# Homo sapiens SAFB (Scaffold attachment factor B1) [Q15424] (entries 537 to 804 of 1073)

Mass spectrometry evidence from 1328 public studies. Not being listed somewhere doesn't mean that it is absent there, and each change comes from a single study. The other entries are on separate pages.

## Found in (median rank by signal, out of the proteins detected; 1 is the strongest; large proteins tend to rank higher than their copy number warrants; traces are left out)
  endothelial colony forming cells: no. 1700 of 8300 (1 study)
  granulosa cells: no. 1200 of 4000 (4 studies, 1000 to 1400)
  skin: no. 1100 of 3600 (8 studies, middle half 740 to 1500)
  OCI-AML2 cells: no. 1300 of 5200 (2 studies, 780 to 1900)
  HGEK-16 gingival keratinocytes (Homo sapiens with Aggregatibacter actinomycetemcomitans): no. 1100 of 3300 (1 study)
  KGN cells: no. 1200 of 4100 (3 studies, 910 to 1700)
  NB4 cells: no. 1300 of 4900 (2 studies, 900 to 1700)
  umbilical vein endothelial cells: no. 1200 of 4100 (6 studies, 740 to 2300)
  HEK293T cells (Homo sapiens with Human immunodeficiency virus 1): no. 560 of 890 (1 study)
  SU.86.86 cells: no. 1700 of 7900 (1 study)
  MRC-5 cells: no. 1300 of 4700 (2 studies, 1000 to 1500)
  C1R cells: no. 890 of 2200 (1 study)
  PC-3 cells: no. 1500 of 6400 (9 studies, middle half 1000 to 2100)
  pancreatic tumor: no. 1300 of 5100 (4 studies, 1100 to 1400)
  bone marrow mesenchymal stem cells: no. 1400 of 5500 (2 studies, 1300 to 1500)
  lung airway cells: no. 740 of 1500 (1 study)
  lung: no. 1100 of 3400 (9 studies, middle half 830 to 1200)
  myoblasts (Homo sapiens with Zika virus): no. 1100 of 3300 (1 study)
  iPSC-derived podocytes: no. 1100 of 3400 (1 study)
  maternal-fetal contact region: no. 670 of 1200 (1 study)
  WI-38 cells: no. 970 of 2500 (1 study)
  induced neurons: no. 1600 of 6700 (4 studies, 430 to 2700)
  colorectal adenoma: no. 1400 of 5200 (2 studies, 920 to 1900)
  motor cortex: no. 1100 of 3000 (1 study)
  Burkitt lymphoma tumor: no. 1400 of 4900 (1 study)
  CD4+ CAR-T cells: no. 1400 of 5100 (1 study)
  B cells: no. 1000 of 2900 (3 studies, 310 to 1200)
  soleus muscle: no. 1300 of 4700 (2 studies, 420 to 2300)
  ovary: no. 1200 of 3600 (2 studies, 870 to 1500)
  myoblasts: no. 1100 of 3400 (1 study)
  leukemic stem/progenitor cells: no. 1700 of 7800 (1 study)
  jejunal enterocytes: no. 1500 of 6200 (1 study)
  ACHN cells: no. 1200 of 3400 (1 study)
  C-33 A cells: no. 730 of 1400 (1 study)
  low-grade serous ovarian cancer cells: no. 1200 of 3400 (1 study)
  MRC-5 cells (Homo sapiens with Simian adenovirus Y25 with Severe acute respiratory syndrome coronavirus 2): no. 1500 of 5900 (1 study)
  pheochromocytoma cells: no. 1200 of 3600 (1 study)
  OECM-1 cells: no. 1600 of 6700 (1 study)
  NT2-D1 cells: no. 1400 of 4800 (1 study)
  stem cell-derived cardiomyocyte aggregates: no. 1300 of 4000 (1 study)
  Hs 766T cells: no. 990 of 2400 (2 studies, 830 to 1200)
  VCaP cells: no. 1600 of 6300 (2 studies, 450 to 2800)
  ileum: no. 1200 of 3500 (1 study)
  monocytes: no. 1100 of 3000 (3 studies, 360 to 1500)
  low-grade serous ovarian carcinoma cell lines: no. 1500 of 5500 (1 study)
  CHP-212 cells: no. 890 of 1900 (1 study)
  hippocampal graft (Homo sapiens with Mus musculus): no. 1800 of 7600 (1 study)
  urinary bladder: no. 1100 of 3100 (2 studies, 790 to 1500)
  bone marrow leukemic blasts: no. 950 of 2200 (1 study)
  NCM460 cells: no. 750 of 1300 (1 study)
  monocyte-derived macrophages: no. 1300 of 4300 (7 studies, 800 to 2300)
  tumor pericytes: no. 1500 of 5600 (1 study)
  SK-HEP-1 cells: no. 1200 of 3600 (1 study)
  CFPAC-1 cells: no. 960 of 2200 (2 studies, 910 to 1000)
  skin mast cells: no. 1100 of 2900 (1 study)
  SCC61 cells: no. 1200 of 3300 (1 study)
  dermal fibroblasts: no. 1600 of 5800 (7 studies, 230 to 2600)
  articular chondrocytes: no. 1800 of 7200 (1 study)
  intestinal organoid monolayers (Homo sapiens with microbial community): no. 1600 of 6300 (1 study)
  intrahepatic cholangiocarcinoma cell lines: no. 1100 of 2700 (1 study)
  LM3 cells: no. 1500 of 5300 (1 study)
  oral squamous cell carcinoma: no. 1400 of 4600 (1 study)
  thyroid: no. 930 of 1900 (1 study)
  iPSC-derived neural stem cells (Homo sapiens with Zika virus): no. 820 of 1500 (1 study)
  fibroblasts: no. 1600 of 5700 (6 studies, 450 to 2400)
  adrenal gland: no. 1800 of 6900 (2 studies, 1400 to 2100)
  skin fibroblasts: no. 1400 of 4300 (6 studies, 350 to 1800)
  iPSC-derived macrophages: no. 1400 of 4500 (4 studies, 410 to 3000)
  endothelial cells: no. 1100 of 2700 (2 studies, 610 to 1600)
  neuroepithelial stem cells: no. 1200 of 3200 (1 study)
  anterior lens capsule: no. 1600 of 5500 (1 study)
  HFF-1 cells: no. 1500 of 4700 (4 studies, 1200 to 1900)
  jejunal mucosa: no. 1700 of 6400 (1 study)
  A549 cells (Homo sapiens with Influenza B virus): no. 1600 of 5300 (1 study)
  kidney tubules: no. 1500 of 5000 (1 study)
  colorectal tumor: no. 1400 of 4000 (5 studies, 920 to 1700)
  cortical neurons: no. 1000 of 2200 (1 study)
  podocytes: no. 1200 of 2900 (1 study)
  Caki-1 cells: no. 1200 of 2800 (2 studies, 970 to 1300)
  lung tumor: no. 1500 of 4700 (5 studies, 770 to 2000)
  skeletal muscle: no. 1500 of 4900 (2 studies, 910 to 2200)
  HCA2 fibroblasts: no. 980 of 2000 (1 study)
  ascending colon: no. 1100 of 2300 (1 study)
  pancreatic β-like cell spheroids: no. 1100 of 2400 (1 study)
  cardiac microtissue: no. 1300 of 3300 (1 study)
  dorsolateral prefrontal cortex: no. 1200 of 2800 (1 study)
  prostate cancer organoids: no. 1900 of 7100 (1 study)
  cardiac organoids: no. 1600 of 5000 (2 studies, 920 to 2300)
  perirhinal cortex: no. 1600 of 4900 (1 study)
  intestinal epithelial cell monolayers: no. 1700 of 5500 (1 study)
  RMG-1 cells: no. 1200 of 2500 (1 study)
  myospheres: no. 1100 of 2500 (1 study)
  QH cells: no. 1400 of 3500 (1 study)
  iPSC-derived neural stem cells: no. 900 of 1500 (1 study)
  adipose tissue mast cells: no. 1300 of 3000 (1 study)
  alveolar type 2 epithelial cells: no. 1200 of 2600 (1 study)
  HepaRG cells: no. 1100 of 2200 (1 study)
  COR-L24 cells: no. 2100 of 8500 (1 study)
  colon mucosa: no. 1400 of 3700 (4 studies, 1100 to 1700)
  iPSC-derived skeletal muscle cells: no. 800 of 1200 (1 study)
  differentiated neurons: no. 1300 of 3200 (1 study)
  SNU-387 cells: no. 1900 of 6300 (2 studies, 1600 to 2100)
  monocyte-derived dendritic cells: no. 1100 of 2100 (1 study)
  amniotic fluid cells: no. 1200 of 2700 (1 study)
  blood neutrophils: no. 1500 of 3800 (9 studies, middle half 1200 to 2000)
  colon: no. 1600 of 4400 (6 studies, 1200 to 1900)
  paraganglioma: no. 1400 of 3500 (1 study)
  MDA-MB-436 cells: no. 970 of 1600 (1 study)
  pancreatic tumor epithelium: no. 1300 of 3200 (1 study)
  UMRC-2 cells: no. 1200 of 2400 (1 study)
  BT40 cells: no. 1600 of 4600 (1 study)
  ACH-3P cells: no. 1200 of 2600 (1 study)
  synovial fibroblasts: no. 1500 of 4100 (2 studies, 1000 to 2000)
  macrophages: no. 1500 of 3600 (2 studies, 980 to 1900)
  cholangiocytes: no. 2100 of 7500 (1 study)
  iPSC-derived neural stem cells (Homo sapiens with Dengue virus): no. 940 of 1500 (1 study)
  Huh-7 Lunet cells: no. 1300 of 2700 (1 study)
  bile duct: no. 1300 of 2800 (2 studies, 590 to 2000)
  AC16 cells: no. 2000 of 6500 (2 studies, 1300 to 2700)
  mesenchymal stem cells: no. 1700 of 4800 (4 studies, 790 to 2000)
  KM12C cells: no. 2000 of 6800 (1 study)
  prostate tumor orthograft (Homo sapiens with Mus musculus): no. 1300 of 3000 (1 study)
  hepatic stellate cells: no. 2000 of 6400 (1 study)
  Tig120 fibroblasts: no. 1500 of 3500 (1 study)
  synovial membrane: no. 2100 of 7000 (1 study)
  epithelial cells: no. 1300 of 2900 (1 study)
  hepatocytes: no. 1600 of 4100 (7 studies, 1000 to 2300)
  cancer-associated fibroblasts: no. 2100 of 6700 (2 studies, 1200 to 2900)
  adipocytes: no. 1400 of 3000 (1 study)
  olfactory neuroepithelial cells: no. 1400 of 2900 (1 study)
  THP-1 macrophages (Homo sapiens with Vaccinia virus): no. 2100 of 7200 (1 study)
  iPSC-derived endothelial cells: no. 2100 of 6700 (1 study)
  bladder cancer cell lines: no. 1800 of 4900 (1 study)
  bronchoalveolar lavage fluid: no. 1500 of 3300 (2 studies, 1200 to 1700)
  BxPC-3 cells: no. 1500 of 3300 (3 studies, 720 to 1500)
  cultured breast cell line: no. 2100 of 6900 (1 study)
  H226 cells: no. 1400 of 3100 (1 study)
  colon submucosa/wall: no. 1400 of 3000 (1 study)
  pancreatic stellate cells: no. 1300 of 2600 (2 studies, 700 to 1900)
  glomerulus: no. 1400 of 2900 (2 studies, 1100 to 1700)
  uterine fluid: no. 1300 of 2400 (1 study)
  liver: no. 1800 of 4800 (17 studies, middle half 1600 to 2000)
  exocrine pancreas parenchyma: no. 2000 of 5900 (1 study)
  PANC-1 and stellate cell co-culture: no. 1200 of 2200 (1 study)
  3D bone model: no. 1500 of 3300 (1 study)
  dermis: no. 1300 of 2500 (2 studies, 1300 to 1400)
  glioblastoma primary cells: no. 1500 of 3200 (1 study)
  ReN-derived astrocytes: no. 1300 of 2300 (1 study)
  pancreatic ductal adenocarcinoma xenograft (Homo sapiens with Mus musculus): no. 1400 of 2800 (1 study)
  hCMEC/D3 cells: no. 2000 of 5500 (2 studies, 1400 to 2600)
  honeycomb cyst airway: no. 1600 of 3500 (1 study)
  distal colon: no. 1100 of 1600 (1 study)
  myotubes: no. 1700 of 3700 (2 studies, 1300 to 2100)
  prostate: no. 1400 of 2500 (3 studies, 810 to 1500)
  SaOS-2 cells: no. 2000 of 5400 (2 studies, 220 to 3800)
  bone marrow mesenchymal stromal cells: no. 1900 of 4800 (2 studies, 1700 to 2100)
  HLE-B3 cells: no. 1900 of 4600 (1 study)
  skin organoid epidermis: no. 2300 of 7100 (1 study)
  head and neck squamous cell carcinoma tumor: no. 2700 of 9200 (1 study)
  HCCLM3 cells: no. 2100 of 5800 (1 study)
  RERF-LC-KJ cells: no. 1600 of 3300 (1 study)
  sensorimotor cortex: no. 1600 of 3200 (1 study)
  thoracic aorta: no. 2300 of 6800 (1 study)
  foreskin fibroblasts: no. 1500 of 3000 (3 studies, 470 to 1900)
  differentiated neural progenitor cells: no. 2200 of 5900 (1 study)
  SCaBER cells: no. 2100 of 5400 (1 study)
  kidney: no. 1800 of 3900 (5 studies, 650 to 2300)
  patient-derived tumoroids: no. 2300 of 6600 (1 study)
  neutrophils: no. 1600 of 3100 (4 studies, 1100 to 2500)
  skeletal muscle myotubes: no. 1700 of 3400 (2 studies, 1200 to 2200)
  hippocampus: no. 1900 of 4200 (3 studies, 1600 to 1900)
  middle temporal gyrus: no. 1600 of 3200 (1 study)
  entorhinal cortex: no. 2000 of 4800 (1 study)
  lung microvascular endothelial cells: no. 2000 of 4600 (1 study)
  bone marrow mesenchymal progenitor cells: no. 1700 of 3500 (1 study)
  white matter: no. 2100 of 5200 (2 studies, 1800 to 2400)
  cardiac fibroblasts: no. 1600 of 3200 (2 studies, 1100 to 2200)
  iPSC-derived midbrain dopaminergic neurons: no. 2400 of 6800 (2 studies, 1300 to 3500)
  cerebral cortex: no. 2200 of 5500 (5 studies, 520 to 3800)
  skull bone marrow: no. 1900 of 4300 (1 study)
  HFF-1 cells (Homo sapiens with Monkeypox virus): no. 1600 of 3000 (1 study)
  esophageal epithelium: no. 1500 of 2500 (1 study)
  THP-1 cells (Homo sapiens with Mycobacterium marinum): no. 1600 of 3100 (1 study)
  cerebellum: no. 1800 of 3700 (5 studies, 1200 to 2000)
  subcutaneous adipose tissue: no. 2100 of 4800 (2 studies, 2000 to 2200)
  brain: no. 2200 of 5100 (3 studies, 1500 to 2700)
  lymphoma cell lines: no. 2900 of 9100 (1 study)
  kidney cortex: no. 2400 of 6200 (1 study)
  D283 Med cells: no. 3000 of 9600 (1 study)
  microglia: no. 2600 of 7200 (1 study)
  hepatocyte spheroids: no. 1700 of 3200 (3 studies, 1400 to 1800)
  OCI cells: no. 1700 of 2900 (1 study)
  high-grade glioma: no. 1800 of 3500 (2 studies, 1500 to 2200)
  NCI-H1650 cells: no. 1800 of 3300 (1 study)
  primary hepatocytes: no. 2300 of 5400 (2 studies, 1700 to 2900)
  small airway: no. 1600 of 2600 (1 study)
  endometrium: no. 2000 of 4000 (1 study)
  SK-N-BE(2) cells: no. 2600 of 6600 (2 studies, 330 to 4800)
  heart: no. 1900 of 3500 (4 studies, 1100 to 2800)
  olfactory mucosa: no. 1900 of 3300 (1 study)
  thyroid gland: no. 2100 of 4100 (2 studies, 1700 to 2500)
  CA1 region of hippocampus: no. 2400 of 5300 (1 study)
  SU-DIPGXIII cells: no. 1700 of 2600 (1 study)
  induced hepatocytes: no. 2500 of 5900 (1 study)
  mature monocyte-derived dendritic cells (Homo sapiens with human herpesvirus 1): no. 2000 of 3800 (1 study)
  craniopharyngioma: no. 2000 of 3600 (1 study)
  mature monocyte-derived dendritic cells (Homo sapiens with human herpesvirus 2): no. 2100 of 3800 (1 study)
  left ventricle: no. 2500 of 5600 (4 studies, 2100 to 2800)
  monocyte-derived mature dendritic cells (Homo sapiens with Human alphaherpesvirus 2): no. 2100 of 3900 (1 study)
  Purkinje cells: no. 2000 of 3400 (1 study)
  intracellular in epithelial cells (Pseudomonas aeruginosa with Homo sapiens): no. 2200 of 4200 (1 study)
  pelvis bone marrow: no. 2500 of 5500 (1 study)
  premotor cortex: no. 2100 of 3700 (1 study)
  colon goblet cells: no. 2900 of 6800 (1 study)
  transplanted colon organoids: no. 2400 of 4700 (1 study)
  monocyte-derived mature dendritic cells: no. 2200 of 3900 (1 study)
  skull: no. 2100 of 3300 (1 study)
  right atrium: no. 2600 of 5200 (2 studies, 2600 to 2700)
  olfactory bulb: no. 2000 of 3000 (2 studies, 1800 to 2300)
  MDA-MB-415 cells: no. 2300 of 4000 (1 study)
  HFFF-TERT fibroblasts (Homo sapiens with human cytomegalovirus): no. 2800 of 5800 (1 study)
  organotypic epidermis: no. 3000 of 6700 (1 study)
  monocyte-derived mature dendritic cells (Homo sapiens with Human alphaherpesvirus 1): no. 2300 of 3900 (1 study)
  femoral artery: no. 2300 of 3600 (1 study)
  pelvis: no. 2800 of 5400 (1 study)
  mature monocyte-derived dendritic cells: no. 2400 of 3800 (1 study)
  hepatic progenitor cells: no. 2300 of 3400 (1 study)
  interventricular septum: no. 3000 of 5400 (1 study)
  left atrium: no. 3000 of 5300 (1 study)
  vertebra: no. 3300 of 5700 (1 study)
  myocardium: no. 3500 of 6000 (1 study)
  blastocyst: no. 3400 of 5800 (1 study)
  vertebra bone marrow: no. 3400 of 5400 (1 study)
  temporal cortex: no. 3500 of 5300 (1 study)
  IMR-90 cells: no. 4600 of 7500 (1 study)
  placenta barrier model: no. 4500 of 7200 (1 study)

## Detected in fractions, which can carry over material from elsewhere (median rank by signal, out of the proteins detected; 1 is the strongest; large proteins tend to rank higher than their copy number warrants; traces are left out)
  HEK293 cells, exported nanoparticle-condensate complexes: no. 65 of 2500 (1 study)
  Huh7 cells, nucleus: no. 100 of 4200 (1 study)
  HAP1 cells, nucleus: no. 89 of 2400 (1 study)
  coronary artery endothelial cells, nucleus: no. 64 of 1200 (1 study)
  HEK293F cells, nucleus: no. 140 of 5100 (1 study)
  REH cells, nucleus: no. 97 of 1400 (1 study)
  U2OS cells, chromatin: no. 170 of 3600 (2 studies, 77 to 250)
  HEK293 cells, Sarkosyl-soluble fraction: no. 160 of 3300 (1 study)
  HEK293 cells, chromatin: no. 200 of 4500 (1 study)
  HEK293 cells, nucleoplasm: no. 190 of 3700 (2 studies, 83 to 300)
  KU812 cells, RNA-binding proteome: no. 130 of 1400 (1 study)
  foreskin fibroblasts, nucleus: no. 230 of 4500 (1 study)
  U2OS cells, microtubule-enriched residue: no. 190 of 2800 (1 study)
  Jurkat cells, nucleus: no. 160 of 1900 (1 study)
  T-47D cells, extracellular vesicles: no. 100 of 690 (1 study)
  KM12L4a cells, culture medium: no. 210 of 2700 (1 study)
  MDA-MB-231 cells, nucleus: no. 270 of 4600 (1 study)
  SU-DHL-5 cells, chromatin: no. 240 of 3400 (1 study)
  MDS-L cells, nucleus: no. 210 of 2400 (1 study)
  HEK293 cells, nucleus: no. 160 of 1200 (1 study)
  HEK293T cells, microsomes: no. 380 of 6400 (1 study)
  naive pluripotent stem cells, chromatin: no. 360 of 5600 (1 study)
  K562 cells, NP-40-soluble fraction: no. 350 of 5400 (1 study)
  engineered vascular tissue, ECM-enriched extract (guanidine): no. 480 of 7800 (1 study)
  K562 cells, lysosomal insoluble fraction: no. 330 of 3600 (1 study)
  KG-1a cells, SMA-resistant membranes: no. 310 of 2700 (1 study)
  KBM-7 cells, chromatin: no. 340 of 3200 (1 study)
  HCT116 cells, nucleus: no. 360 of 3500 (3 studies, 110 to 750)
  HD-MB03 cells, nucleus: no. 290 of 2200 (1 study)
  colorectal cancer cell lines, culture medium: no. 410 of 4100 (1 study)
  A549 cells, nucleus: no. 260 of 1500 (1 study)
  kidney organoids, extracellular matrix: no. 410 of 3500 (1 study)